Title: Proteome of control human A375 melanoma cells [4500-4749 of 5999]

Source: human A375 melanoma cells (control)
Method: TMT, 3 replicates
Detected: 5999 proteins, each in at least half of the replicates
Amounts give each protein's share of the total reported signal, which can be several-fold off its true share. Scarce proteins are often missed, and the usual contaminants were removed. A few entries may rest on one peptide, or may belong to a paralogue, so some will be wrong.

B4DQZ5, cDNA FLJ51634, highly similar to Integrator complex subunit 2  25 ppm
SETD1A, Histone-lysine N-methyltransferase SETD1A [O15047]  25 ppm
B7Z5V6, cDNA FLJ57046, highly similar to Lysosomal alpha-glucosidase  25 ppm
EPHB4, receptor protein-tyrosine kinase [Q96L35]  25 ppm
MMP2, 72 kDa type IV collagenase [A0A024R6R4]  25 ppm
ZDHHC17, Palmitoyltransferase ZDHHC17 [F8VPW2]  25 ppm
PNPLA8, Calcium-independent phospholipase A2-gamma [A0A0C4DG51]  25 ppm
HSPA1L, Heat shock 70 kDa protein 1-like [P34931]  25 ppm
FERMT2, Fermitin family homolog 2 [Q96AC1]  25 ppm
RALB, small monomeric GTPase [C9JQB3]  25 ppm
C8orf36, E3 SUMO-protein ligase NSE2 [A0A024R9J6]  25 ppm
C1orf167, Uncharacterized protein C1orf167 [H0Y5F2]  25 ppm
TMEM179B, Transmembrane protein 179B [Q7Z7N9]  25 ppm
FBXW11, F-box/WD repeat-containing protein 11 [E5RGC1]  25 ppm
RANBP9, Ran-binding protein 9 [Q96S59]  25 ppm
LIMD1, LIM domain-containing protein 1 [C9JRJ5]  25 ppm
LGP1, Homolog of mouse LGP1, isoform CRA_a [A0A024R1Y7]  25 ppm
Q86X69, Paraoxonase  25 ppm
SUPT4H1, Transcription elongation factor SPT4 [P63272]  25 ppm
hCG_2002091, HCG2002091, isoform CRA_b [D3DU33]  25 ppm
SP3, Transcription factor Sp3 [H0Y7L6]  25 ppm
CA5B, Carbonic anhydrase 5B, mitochondrial [Q9Y2D0]  25 ppm
PHF8, Histone lysine demethylase PHF8 [H0Y3N9]  25 ppm
C19orf47, Uncharacterized protein C19orf47 [Q8N9M1]  25 ppm
RNF114, E3 ubiquitin-protein ligase RNF114 [Q9Y508]  25 ppm
DHX57, Putative ATP-dependent RNA helicase DHX57 [Q6P158]  25 ppm
NFYB, Nuclear transcription factor Y subunit beta [A0A024RBG7]  25 ppm
BCL7C, B-cell CLL/lymphoma 7 protein family member C [Q8WUZ0]  25 ppm
MEOX2, Homeobox protein MOX-2 [P50222]  25 ppm
TFAP2A, Transcription factor AP-2-alpha [H7C4N4]  25 ppm
COX17, Cytochrome c oxidase copper chaperone [Q14061]  25 ppm
B2RDU2, Non-structural maintenance of chromosomes element 1 homolog  25 ppm
HEATR5B, HEAT repeat containing 5B [B9EK47]  25 ppm
FBXW9, F-box/WD repeat-containing protein 9 [Q5XUX1]  25 ppm
B4DYP5, cDNA FLJ54725, highly similar to Ankyrin repeat domain-containing protein 13  25 ppm
XPC, Xeroderma pigmentosum complementation group C [D9I4E1]  25 ppm
RPS27AP5, Ubiquitin-40S ribosomal protein S27a [A0A2R8Y422]  25 ppm
MED4, Mediator of RNA polymerase II transcription subunit 4 [U4PSC4]  25 ppm
TRMU, Mitochondrial tRNA-specific 2-thiouridylase 1 [A0A2R8Y6L6]  25 ppm
NME3, Nucleoside diphosphate kinase 3 [Q13232]  25 ppm
SLBP, Histone RNA hairpin-binding protein [F8W8D3]  25 ppm
WASHC2C, WASH complex subunit 2C [Q9Y4E1]  25 ppm
DKFZp686D1354, receptor protein-tyrosine kinase [Q6MZT2]  25 ppm
MED15, Mediator of RNA polymerase II transcription subunit 15 [G3V1P5]  25 ppm
A0A140VJR3, Phosphoglycerate kinase  25 ppm
ZFYVE19, Zinc finger, FYVE domain containing 19, isoform CRA_e [A0A024R9K5]  25 ppm
RHBDD2, Rhomboid domain-containing protein 2 [Q6NTF9]  25 ppm
BCL9L, B-cell CLL/lymphoma 9-like protein [Q86UU0]  25 ppm
CHCHD1, Small ribosomal subunit protein mS37 [Q96BP2]  25 ppm
WIPI2, WD repeat domain phosphoinositide-interacting protein 2 [Q9Y4P8]  25 ppm
DOCK9, Dedicator of cytokinesis protein 9 [A0A8V8TR95]  25 ppm
DYNLT1, Dynein light chain Tctex-type 1 [P63172]  25 ppm
IER3IP1, Immediate early response 3-interacting protein 1 [A0A1W2PNR9]  25 ppm
ITPRIP, Inositol 1,4,5-trisphosphate receptor-interacting protein [Q8IWB1]  25 ppm
BET1, BET1 homolog [H7C1N3]  25 ppm
TIMM8B, Mitochondrial import inner membrane translocase subunit [G3XAN8]  24 ppm
H2BC1, Histone H2B type 1-A [Q96A08]  24 ppm
RPS27L, Ribosomal protein eS27-like [Q71UM5]  24 ppm
TLCD3A, TLC domain-containing protein 3A [Q8TBR7]  24 ppm
Q5U0C3, RAP1A, member of RAS oncogene family  24 ppm
TRMT61B, tRNA (adenine(58)-N(1))-methyltransferase [F8WDR2]  24 ppm
ACP6, Lysophosphatidic acid phosphatase type 6 [Q9NPH0]  24 ppm
RUNX3, Runt-related transcription factor 3 [Q13761]  24 ppm
RNPC3, RNA-binding region-containing protein 3 [Q96LT9]  24 ppm
RBM45, RNA-binding protein 45 [Q8IUH3]  24 ppm
KIAA1191, Putative monooxygenase p33MONOX [A0A087WT18]  24 ppm
PCNT, Pericentrin [A0A8Q3SHZ3]  24 ppm
VPS26B, Vacuolar protein sorting 26 homolog B (Yeast), isoform CRA_a [A0A024R3L9]  24 ppm
ALDH7A1, Alpha-aminoadipic semialdehyde dehydrogenase [P49419]  24 ppm
B3KUR3, cDNA FLJ40459 fis, clone TESTI2041800, highly similar to BISPHOSPHOGLYCERATE MUTASE  24 ppm
GDAP2, Ganglioside-induced differentiation-associated protein 2 [Q9NXN4]  24 ppm
K4EN11, GAPDH  24 ppm
MZT2B, Mitotic-spindle organizing protein 2B [H7C173]  24 ppm
DKFZp686A13234, Uncharacterized protein DKFZp686A13234 [Q6MZS5]  24 ppm
BOD1, Biorientation of chromosomes in cell division protein 1 [Q96IK1]  24 ppm
MAP3K20, Mitogen-activated protein kinase kinase kinase 20 [Q9NYL2]  24 ppm
VEZT, Vezatin [Q9HBM0]  24 ppm
SLC1A5, Neutral amino acid transporter B(0) [Q15758]  24 ppm
TAF7, Transcription initiation factor TFIID subunit 7 [Q15545]  24 ppm
Q53H75, Spermatogenesis-defective protein 39 homolog  24 ppm
PPIG, Peptidyl-prolyl cis-trans isomerase [Q6P432]  24 ppm
HAUS5, HAUS augmin-like complex subunit 5 [K7EQ61]  24 ppm
MRPS15, Small ribosomal subunit protein uS15m [P82914]  24 ppm
XPR1, Solute carrier family 53 member 1 [Q9UBH6]  24 ppm
DKFZp686O2396, Chromosome 14 open reading frame 111, isoform CRA_c [Q4FZ45]  24 ppm
HLA-DPA1, HLA class II histocompatibility antigen, DP alpha 1 chain [P20036]  24 ppm
MRPL35, Large ribosomal subunit protein bL35m [Q9NZE8]  24 ppm
B2RD96, Tudor-interacting repair regulator protein  24 ppm
PTK7, Inactive tyrosine-protein kinase 7 [Q13308]  24 ppm
MRPL34, Large ribosomal subunit protein bL34m [Q9BQ48]  24 ppm
PRRC2B, Protein PRRC2B [Q5JSZ5]  24 ppm
NDUFS5, NADH dehydrogenase [ubiquinone] iron-sulfur protein 5 [Q6IBA0]  24 ppm
STRN3, Striatin, calmodulin binding protein 3 [A0AV58]  24 ppm
PTTG1IP, Pituitary tumor-transforming gene 1 protein-interacting protein [P53801]  24 ppm
INIP, SOSS complex subunit C [Q9NRY2]  24 ppm
SNTB1, Beta-1-syntrophin [Q13884]  24 ppm
DIS3, Exosome complex exonuclease RRP44 [Q9Y2L1]  24 ppm
C12orf57, Protein C10 [Q99622]  24 ppm
TBC1D23, TBC1 domain family member 23 [Q9NUY8]  24 ppm
A0A286YET3, GDP-D-glucose phosphorylase 1  24 ppm
TSC2, Tuberous sclerosis 2 isoform D [X5D9D6]  24 ppm
MRPL51, Large ribosomal subunit protein mL51 [Q4U2R6]  24 ppm
MLF2, MLF2 protein [Q5U0N1]  24 ppm
B2RDX4, cDNA, FLJ96811, highly similar to Homo sapiens G patch domain containing 1 (GPATC1), mRNA  24 ppm
ASB9, Ankyrin repeat and SOCS box-containing 9, isoform CRA_d [A0A024RBZ4]  24 ppm
WDR91, WD repeat-containing protein 91 [A4D1P6]  24 ppm
B3KY04, cDNA FLJ46506 fis, clone THYMU3030752, highly similar to BTB/POZ domain-containing protein KCTD12  24 ppm
COX1, Cytochrome c oxidase subunit 1 [A0A342YNQ1]  24 ppm
B4DKV4, cDNA FLJ60647, highly similar to Keratin, type II cytoskeletal 6B  23 ppm
ABHD11, sn-1-specific diacylglycerol lipase ABHD11 [Q8NFV4]  23 ppm
C5orf24, UPF0461 protein C5orf24 [Q7Z6I8]  23 ppm
ANKS1A, Ankyrin repeat and SAM domain-containing protein 1A [A0A3B3ISP1]  23 ppm
Pe7Fe14, PJA2/FER fusion protein [W0S1J7]  23 ppm
KIF20A, Kinesin-like protein KIF20A [O95235]  23 ppm
ITGB8, Integrin beta-8 [P26012]  23 ppm
KIAA0415, KIAA0415 gene product [A4D1Z4]  23 ppm
A8K3S3, Kinesin-like protein  23 ppm
NAV1, Neuron navigator 1 [A0A0A0MRJ3]  23 ppm
WDFY1, WD repeat and FYVE domain containing 1, isoform CRA_a [A0A024R488]  23 ppm
DPCD, Protein DPCD [Q9BVM2]  23 ppm
MAN1B1, alpha-1,2-Mannosidase [A0A804HL61]  23 ppm
NDE1, Nuclear distribution protein nudE homolog 1 [I3L2R3]  23 ppm
UHRF2, E3 ubiquitin-protein ligase UHRF2 [Q96PU4]  23 ppm
MRPS14, Small ribosomal subunit protein uS14m [O60783]  23 ppm
IFI27L2, Family with sequence similarity 14, member A, isoform CRA_b [A0A0B4J270]  23 ppm
ARHGAP5, Rho GTPase-activating protein 5 [Q13017]  23 ppm
KIF22, Kinesin-like protein KIF22 [Q14807]  23 ppm
G6PC3, Glucose-6-phosphatase 3 [A0A8Q3WL84]  23 ppm
DKFZp667O055, protein disulfide-isomerase [Q659B4]  23 ppm
B3GALT6, Beta-1,3-galactosyltransferase 6 [Q96L58]  23 ppm
B4DT76, cDNA FLJ59752, highly similar to Homo sapiens radical S-adenosyl methionine domain containing 2 (RSAD2), mRNA  23 ppm
FLJ00009, Solute carrier family 12 member 9 [Q9H7Q8]  23 ppm
HELZ2, 3'-5' exoribonuclease HELZ2 [Q9BYK8]  23 ppm
PIBF1, PIBF1 protein [Q4G0R1]  23 ppm
A8K9G4, cDNA FLJ77745, highly similar to Homo sapiens neutral sphingomyelinase (N-SMase) activation associated factor (NSMAF), mRNA  23 ppm
LHPP, Phospholysine phosphohistidine inorganic pyrophosphate phosphatase [Q9H008]  23 ppm
VTI1B, Vesicle transport through interaction with t-SNAREs homolog 1B [Q9UEU0]  23 ppm
HS1BP3, HCLS1-binding protein 3 [Q53T59]  23 ppm
STARD3, StAR-related lipid transfer protein 3 [J3QLM1]  23 ppm
ORMDL1, ORM1-like protein 1 [Q9P0S3]  23 ppm
NDC80, Kinetochore protein NDC80 homolog [O14777]  23 ppm
SPRY2, Protein sprouty homolog 2 [O43597]  23 ppm
Q59E91, DNA-directed RNA polymerase  23 ppm
RSAD1, Radical S-adenosyl methionine domain-containing protein 1, mitochondrial [Q9HA92]  23 ppm
Q59ES3, Amino acid transporter  23 ppm
EDRF1, Erythroid differentiation-related factor 1 [Q3B7T1]  23 ppm
B7Z9Y8, cDNA, FLJ79002, highly similar to Apoptosis-stimulating of p53 protein 2  23 ppm
SAP30, Histone deacetylase complex subunit SAP30 [O75446]  23 ppm
RAB3A, Ras-related protein Rab-3A [P20336]  23 ppm
TYK2, Non-receptor tyrosine-protein kinase TYK2 [A0A8V8TN50]  23 ppm
SCAMP2, Secretory carrier-associated membrane protein 2 [O15127]  23 ppm
MRM3, rRNA methyltransferase 3, mitochondrial [I3L443]  23 ppm
SETD7, Histone-lysine N-methyltransferase SETD7 [Q8WTS6]  23 ppm
RPP38, Ribonuclease P protein subunit p38 [P78345]  23 ppm
C8orf82, UPF0598 protein C8orf82 [Q6P1X6]  23 ppm
MIA, Melanoma-derived growth regulatory protein [Q16674]  23 ppm
UBIAD1, UbiA prenyltransferase domain-containing protein 1 [Q9Y5Z9]  23 ppm
C14orf150, WD repeat-containing protein 89 [A0A024R667]  23 ppm
ATE1, arginyltransferase [A0A8I5KXC6]  23 ppm
ZNHIT6, Box C/D snoRNA protein 1 [Q9NWK9]  23 ppm
IFI16, Gamma-interferon-inducible protein 16 [Q16666]  23 ppm
TAF10, Transcription initiation factor TFIID subunit 10 [Q12962]  23 ppm
B2RD19, protein-ribulosamine 3-kinase  23 ppm
HSP90B2P, Putative endoplasmin-like protein [Q58FF3]  23 ppm
MED29, Mediator of RNA polymerase II transcription subunit 29 [B4DUA7]  23 ppm
B4E2P4, cDNA FLJ58474, highly similar to Xaa-Pro aminopeptidase 1  23 ppm
AKT1S1, AKT1 substrate 1 (Proline-rich), isoform CRA_a [A0A024QZF6]  23 ppm
QPCTL, Glutaminyl-peptide cyclotransferase-like protein [Q9NXS2]  23 ppm
RNASEH2B, Ribonuclease H2 subunit B [A0A2R8Y761]  23 ppm
B3KNI1, cDNA FLJ14648 fis, clone NT2RP2002046, highly similar to Protein FAM48A  23 ppm
ESPL1, Separin [Q14674]  23 ppm
NUF2, Kinetochore protein Nuf2 [Q9BZD4]  22 ppm
PDF, Peptide deformylase, mitochondrial [Q9HBH1]  22 ppm
HUWE1, HECT, UBA and WWE domain containing 1 [Q5H924]  22 ppm
A0A3S8NFS6, Antithrombin-III  22 ppm
TUBGCP6, Gamma-tubulin complex component 6 [E7EQL8]  22 ppm
ZNF428, Zinc finger protein 428 [I6L9C8]  22 ppm
GLRX2, Glutaredoxin-2, mitochondrial [Q9NS18]  22 ppm
WRAP53, Telomerase Cajal body protein 1 [Q9BUR4]  22 ppm
Q9NYI7, Pyruvate kinase M2  22 ppm
FP972, Uncharacterized protein FP972 [Q71MF7]  22 ppm
EZH2, Histone-lysine N-methyltransferase EZH2 [Q15910]  22 ppm
B3KPL5, cDNA FLJ31917 fis, clone NT2RP7004925, highly similar to Sprouty-related, EVH1 domain-containing protein 2  22 ppm
MSL1, Male-specific lethal 1 homolog [J3QQY0]  22 ppm
CALHM2, Calcium homeostasis modulator protein 2 [Q9HA72]  22 ppm
IGF1R, Tyrosine-protein kinase receptor [C9J5X1]  22 ppm
hCG_20684, HCG20684, isoform CRA_a [D3DXD9]  22 ppm
A8K4V6, cDNA FLJ76394, highly similar to Homo sapiens CGI-121 protein (CGI-121), mRNA  22 ppm
PRKD3, Serine/threonine-protein kinase D3 [O94806]  22 ppm
EIF4E2, Eukaryotic translation initiation factor 4E type 2 [C9JEL3]  22 ppm
GPS2, G protein pathway suppressor 2 [I3L3Y9]  22 ppm
ZFP106, ZFP106 protein [Q0VGA6]  22 ppm
TK2, Thymidine kinase 2, mitochondrial [A0A7P0SB82]  22 ppm
CIAO2B, Cytosolic iron-sulfur assembly component 2B [Q9Y3D0]  22 ppm
TMEM126B, Transmembrane protein 126B, isoform CRA_c [A0A024R5L4]  22 ppm
DNM1, dynamin GTPase [A0A0D9SFB1]  22 ppm
KIF3A, Kinesin-like protein KIF3A [Q9Y496]  22 ppm
SLC39A1, SLC39A1 protein [Q6IAD8]  22 ppm
FLJ10803 [A0A024RA60]  22 ppm
NCOR1, Nuclear receptor corepressor 1 [O75376]  22 ppm
USP28, Ubiquitin carboxyl-terminal hydrolase 28 [A0A8V8TLZ9]  22 ppm
PMS1, PMS1 protein homolog 1 [E9PC65]  22 ppm
RNASEL, 2-5A-dependent ribonuclease [Q05823]  22 ppm
WDHD1, WD repeat and HMG-box DNA-binding protein 1 [O75717]  22 ppm
PARP2, Poly [ADP-ribose] polymerase [G3V167]  22 ppm
AFAP1L1, Actin filament-associated protein 1-like 1 [Q8TED9]  22 ppm
SCARA5, Scavenger receptor class A member 5 [Q6ZMJ2]  22 ppm
HSPA2, Heat shock-related 70 kDa protein 2 [P54652]  22 ppm
C21orf57, Chromosome 21 open reading frame 57 [Q8TBC8]  22 ppm
PARG, poly(ADP-ribose) glycohydrolase [Q0MQR4]  22 ppm
RASAL2, Ras GTPase-activating protein nGAP [A0A8Q3SIU1]  22 ppm
Q96LE1, Cyclin-dependent kinase inhibitor isoform  21 ppm
SEMA7A, Semaphorin-7A [F5GYX3]  21 ppm
TTN, Titin [C0JYZ2]  21 ppm
B4DZC6, cDNA FLJ60989, highly similar to Bardet-Biedl syndrome 5 protein  21 ppm
EIF1AD, Probable RNA-binding protein EIF1AD [E9PS76]  21 ppm
INPP5K, Inositol polyphosphate 5-phosphatase K [C9JZB0]  21 ppm
HAUS7, HAUS augmin-like complex subunit 7 [Q99871]  21 ppm
C3orf39, Protein O-linked-mannose beta-1,4-N-acetylglucosaminyltransferase 2 [A0A024R2P4]  21 ppm
TRAPPC6B, Trafficking protein particle complex 6B, isoform CRA_a [B0AZV9]  21 ppm
HOMER1, Homer protein homolog 1 [Q86YM7]  21 ppm
A4UCS8, phosphopyruvate hydratase  21 ppm
XPNPEP3, Xaa-Pro aminopeptidase 3 [Q9NQH7]  21 ppm
STK11IP, Serine/threonine-protein kinase 11-interacting protein [Q8N1F8]  21 ppm
MLST8, Target of rapamycin complex subunit LST8 [Q9BVC4]  21 ppm
B2RBH6, cDNA, FLJ95513, highly similar to Homo sapiens cyclin fold protein 1 (CFP1), mRNA  21 ppm
TMED8, Protein TMED8 [Q6PL24]  21 ppm
SSNA1, Sjogrens syndrome nuclear autoantigen 1, isoform CRA_a [A0A024R8G6]  21 ppm
CHEK2, Serine/threonine-protein kinase Chk2 [O96017]  21 ppm
CHAC2, Glutathione-specific gamma-glutamylcyclotransferase 2 [Q8WUX2]  21 ppm
SLC2A13, Proton myo-inositol cotransporter [Q96QE2]  21 ppm
DCTN5, Dynactin subunit 5 [H3BUD2]  21 ppm
IREB2, Iron-responsive element-binding protein 2 [D3DW85]  21 ppm
HIP1R, Huntingtin-interacting protein 1-related protein [O75146]  21 ppm
AP1S1, AP complex subunit sigma [A0A2R8YGH5]  21 ppm
K4ENJ5, Beta actin  21 ppm
RPS6KB2, Ribosomal protein S6 kinase beta-2 [Q9UBS0]  21 ppm
SFT2D2, Vesicle transport protein [Q5TIH2]  21 ppm
CADM4, Cell adhesion molecule 4 [Q8NFZ8]  21 ppm
PMF1, Polyamine-modulated factor 1 [Q6P1K2]  21 ppm
MACO1, Macoilin [Q8N5G2]  21 ppm
PPP3CC, Serine/threonine-protein phosphatase 2B catalytic subunit gamma isoform [P48454]  21 ppm
CHMP4C, Charged multivesicular body protein 4c [Q96CF2]  21 ppm
NANP, N-acylneuraminate-9-phosphatase [Q8TBE9]  21 ppm
DOLPP1, Dolichyldiphosphatase 1 [Q86YN1]  21 ppm
B7Z390, cDNA FLJ53336, highly similar to ADAM 15  21 ppm
B7Z625, cDNA FLJ55521, highly similar to Protein kinase C-binding protein NELL2  21 ppm
FLJ20699, Tetratricopeptide repeat protein 38 [A0A024R4V7]  21 ppm
KATNA1, Katanin p60 ATPase-containing subunit A1 [O75449]  21 ppm
FLJ13612, Uncharacterized protein FLJ13612 [Q53SA2]  21 ppm